Title: Uncharacterized protein (TVAG_450220), Trichomonas vaginalis

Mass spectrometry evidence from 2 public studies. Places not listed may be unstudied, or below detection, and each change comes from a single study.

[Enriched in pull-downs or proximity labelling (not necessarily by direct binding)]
- anti-HA pull-downs from hydrogenosomes of Trichomonas vaginalis cultured cells | TvTom40-2-HA pull-down vs wild-type control, crosslinked | 4.7-fold (n=4)
- anti-HA pull-downs from hydrogenosomes of Trichomonas vaginalis cultured cells | Tom36 pull-down vs wild-type control, crosslinked | 4.5-fold (n=4)
- anti-HA pull-downs from hydrogenosomes of Trichomonas vaginalis cultured cells | Sam50-HA pull-down vs wild-type control, crosslinked | 6.6-fold (n=4)
- anti-HA pull-downs from isolated hydrogenosomes of Trichomonas vaginalis | HA-tagged TVAG_061900 pull-down vs untagged parent strain | 4.9-fold (n=3)
- anti-HA pull-downs from isolated hydrogenosomes of Trichomonas vaginalis | HA-tagged TVAG_370860 pull-down vs untagged parent strain | 3.7-fold (n=3)